# Arabidopsis thaliana At5g05010 – Coatomer subunit delta

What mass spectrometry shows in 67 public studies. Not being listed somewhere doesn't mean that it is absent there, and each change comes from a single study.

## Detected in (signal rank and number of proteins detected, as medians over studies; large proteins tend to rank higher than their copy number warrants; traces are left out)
  mature pollen [rank 300 of 3700 (1 study)]
  leaf epidermis [rank 350 of 3700 (1 study)]
  cell suspension culture [rank 480 of 4800 (1 study)]
  leaf epidermis (Arabidopsis thaliana with Fusarium graminearum) [rank 440 of 3600 (1 study)]
  root [rank 710 of 5700 (6 studies, 370 to 910)]
  cultured cells [rank 610 of 3500 (3 studies, 440 to 1300)]
  whole plant [rank 750 of 4600 (5 studies, 620 to 6100)]
  dry seed [rank 680 of 2800 (1 study)]
  rosette [rank 850 of 3800 (3 studies, 850 to 970)]
  shoot [rank 930 of 4400 (5 studies, 700 to 1900)]
  seedling [rank 920 of 4200 (18 studies, middle half 640 to 1200)]
  leaf trichomes [rank 440 of 940 (1 study)]
  seed [rank 610 of 1400 (3 studies, 490 to 680)]
  leaf [rank 920 of 2600 (13 studies, middle half 820 to 970)]
  seedling (Arabidopsis thaliana with Actinacidiphila cocklensis) [rank 1100 of 2400 (1 study)]
  seedling (Arabidopsis thaliana with Actinacidiphila bryophytorum) [rank 1100 of 2400 (1 study)]

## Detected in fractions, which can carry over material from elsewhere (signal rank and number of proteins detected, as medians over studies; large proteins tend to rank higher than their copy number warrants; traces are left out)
  cell suspension culture, soluble fraction [rank 340 of 6000 (1 study)]
  seed, polysomes [rank 430 of 5300 (1 study)]
  seed, monosomes [rank 710 of 6300 (1 study)]
  inflorescence, nuclei-enriched extract [rank 650 of 3200 (1 study)]
  leaf, thylakoid membranes [rank 520 of 2000 (1 study)]
  cotyledon, soluble fraction [rank 500 of 1800 (1 study)]
  chloroplasts [rank 750 of 3700 (1 study)]
  root, plasma membrane [rank 1400 of 4800 (1 study)]

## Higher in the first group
  6-day-old Arabidopsis thaliana gun1-102 mutant seedlings; lincomycin vs untreated, in gun1-102 mutant: 1.7x (n=3)

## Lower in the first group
  leaves of 5-week-old Arabidopsis thaliana Col-0 plants; 8 h high light vs normal light: 1.7x (n=4)
  whole seedlings of Arabidopsis thaliana Col-0 grown 3 days in the dark; 72 h white light vs 0 h (etiolated): 1.8x (n=3)
  whole seedlings of Arabidopsis thaliana Col-0 grown 3 days in the dark; 96 h white light vs 0 h (etiolated): 1.8x (n=3)

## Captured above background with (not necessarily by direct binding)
  GFP-trap pull-downs from rosette leaves of Arabidopsis thaliana 6 h after Pf0-1 avrRps4 infiltration; YFP-PAD4 pull-down vs YFP alone: 2.8x (n=4)
  transgenic Arabidopsis thaliana seedlings expressing TurboID fusions, grown 16 days on 14N or 15N medium; BIN2-YFP-TurboID vs YFP-YFP-TurboID proximity labeling: 3.7x (n=2)
  streptavidin pull-downs of biotinylated proteins from 4-day-old Arabidopsis thaliana seedlings; PNET1-TurboID pull-down vs wild type: 3x (n=2)
  anti-GFP pull-downs from three-week-old Arabidopsis thaliana plants; SWP73B-YFP pull-down vs YFP-only control: 4.7x (n=6)
  anti-GFP pull-downs from three-week-old Arabidopsis thaliana plants; SWP73A-YFP pull-down vs YFP-only control: 5.4x (n=6)
  anti-GFP pull-downs from 3-week-old Arabidopsis thaliana plants; AtMC3-GFP pull-down vs wild-type (no GFP) pull-down, both well-watered: 3.1x (n=4)

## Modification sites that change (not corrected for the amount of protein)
  K151 ubiquitination (K-ε-GG) (Q93Y22): 10-day-old Arabidopsis thaliana seedlings; dexamethasone (10 µM, 6 h, VND7 induction) vs mock, in VND7-VP16-GR line: 2.5x higher (n=4)
  K44 ubiquitination (K-ε-GG) (Q93Y22): 10-day-old Arabidopsis thaliana seedlings; dexamethasone (10 µM, 6 h, VND7 induction) vs mock, in VND7-VP16-GR line: 1.5x higher (n=4)
  S180 phosphorylation (Q93Y22): Arabidopsis thaliana suspension cell cultures; phosphate vs phosphate-starved: 5.2x higher (n=4)
  S187 phosphorylation (Q93Y22): Arabidopsis thaliana suspension cell cultures; phosphate vs phosphate-starved: 7.8x higher (n=4)
  S187 phosphorylation (Q93Y22): Arabidopsis thaliana suspension cell cultures; phosphate vs phosphite: 4.9x higher (n=3)